CHST13 Carbohydrate sulfotransferase 13, Homo sapiens

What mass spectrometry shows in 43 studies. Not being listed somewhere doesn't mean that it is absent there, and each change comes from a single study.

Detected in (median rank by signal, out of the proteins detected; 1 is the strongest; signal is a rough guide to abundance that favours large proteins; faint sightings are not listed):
  blastocyst: #1300 of 5800 (1 study)
  Huh7 cells (Homo sapiens with SARS coronavirus): #1900 of 6500 (1 study)
  Huh7 cells (Homo sapiens with MERS coronavirus): #2200 of 6900 (1 study)
  Huh7 cells: #2800 of 7900 (6 studies, 2200 to 3700)
  Huh7 cells (Homo sapiens with Severe acute respiratory syndrome coronavirus 2): #2900 of 7600 (1 study)
  22Rv1 cells: #2600 of 5100 (1 study)
  HepG2 cells: #3300 of 8000 (8 studies, middle half 3000 to 3800)
  hepatocytes: #2800 of 5100 (3 studies, 2100 to 3600)
  liver spheroids: #3200 of 5900 (1 study)
  induced hepatocytes: #3200 of 5900 (1 study)
  Caco-2 cells: #3600 of 6800 (3 studies, 1500 to 4100)
  liver: #3300 of 5100 (2 studies, 3200 to 3400)
  Caco-2 cells (Homo sapiens with Severe acute respiratory syndrome coronavirus 2): #4100 of 7400 (1 study)
  293T cells (Homo sapiens with Severe acute respiratory syndrome coronavirus 2): #4100 of 7600 (1 study)
  mobilized peripheral blood CD34+ cells: #4300 of 8300 (1 study)
  293T cells: #4200 of 7600 (1 study)
  Hep3B2.1-7 cells: #4000 of 6600 (1 study)
  Calu-3 cells: #4700 of 7400 (1 study)
  SW480 cells: #5300 of 8500 (3 studies, 3100 to 5600)
  Calu-3 cells (Homo sapiens with Severe acute respiratory syndrome coronavirus 2): #5000 of 7400 (1 study)
  SW1463 cells: #5400 of 8600 (1 study)

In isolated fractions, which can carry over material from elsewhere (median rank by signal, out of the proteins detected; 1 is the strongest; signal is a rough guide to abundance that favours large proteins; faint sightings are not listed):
  virions (Zaire ebolavirus with Homo sapiens): #930 of 3300 (1 study)

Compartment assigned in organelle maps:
  cytosol (UniProt gives Golgi): NCI-H2009 cells

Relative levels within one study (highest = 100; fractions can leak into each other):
  hepatocytes 100, Kupffer cells 16
  Caco-2 cells membranes 100
  Hep3B cells 100, Huh7 cells 42, HepG2 cells 24, HuH-1 cells 22, down to PLC/PRF/5 cells 2

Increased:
  human Huh7 hepatoma cells | 10 mM FAC vs untreated | 1.9-fold (n=4)
  human Huh7 hepatoma cells | 10 mM FAC with copper vs untreated | 1.6-fold (n=4)
  human Ff-I01 iPSCs differentiated into hepatocyte-like cells in 2D culture | day 11 of differentiation vs day 0 iPSCs | 3.3-fold (n=3)
  human Ff-I01 iPSCs differentiated into hepatocyte-like cells in 2D culture | day 13 of differentiation vs day 0 iPSCs | 8.1-fold (n=3)
  human Ff-I01 iPSCs differentiated into hepatocyte-like cells in 2D culture | day 17 of differentiation vs day 0 iPSCs | 9.5-fold (n=2)
  human Ff-I01 iPSCs differentiated into hepatocyte-like cells in 2D culture | day 21 of differentiation vs day 0 iPSCs | 7-fold (n=3)
  liver tissue from patients with hepatocellular carcinoma | hepatocellular carcinoma tumor vs adjacent non-tumor tissue | 2.5-fold (n=124)
  fresh-frozen tumour tissue from patients with liver or bile duct cancers | hepatocellular carcinoma vs intrahepatic cholangiocarcinoma on normal liver | 12-fold (n=6)

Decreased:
  human Hep3B hepatoma cells with endogenous PNPLA3 (HiBiT-tagged) | PNPLA3-I148M vs wild-type PNPLA3 | 1.5-fold (n=8)
  3D spheroids of primary human hepatocytes | serum-free substitute vs fetal bovine serum at seeding, 2 weeks culture | 1.6-fold (n=4)
  3D spheroids of primary human hepatocytes | serum-free substitute vs fetal bovine serum at seeding, 3 weeks culture | 1.9-fold (n=4)
  human HepG2 hepatoma cells | acetaminophen plus interleukin-6 vs interleukin-6 alone | 1.7-fold (n=3)
  human HepG2 hepatoma cells | acetaminophen vs DMSO vehicle | 1.8-fold (n=3)
  human Huh7 hepatoma cells | SARS-CoV infection (24 h) vs mock | 1.3-fold (n=3)
  human Huh7.5 hepatoma cells transduced with lentivirus | dengue virus 2 infection vs mock, in empty-vector control cells | 3.9-fold (n=5)
  human induced pluripotent stem cells 201B7 vs human dermal fibroblasts HDF1388 in culture | iPSC 201B7 vs parental dermal fibroblasts | quantified only in Fibroblasts (n=3)
  in vitro polarized macrophages derived from blood monocytes of healthy donors | M1 polarization (LPS + IFN-gamma) vs M2 polarization (IL-4 + IL-13) | quantified only in M2 macrophages (n=3)
  human SW1222 colorectal cancer cells | hypoxia vs normoxia, both at pH 6.4 | 1.6-fold (n=3)

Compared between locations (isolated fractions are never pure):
  Homo sapiens | hepatic stellate cells vs hepatocytes | quantified only in Hepatocytes (n=3)
  Homo sapiens | liver sinusoidal endothelial cells vs hepatocytes | quantified only in Hepatocytes (n=3)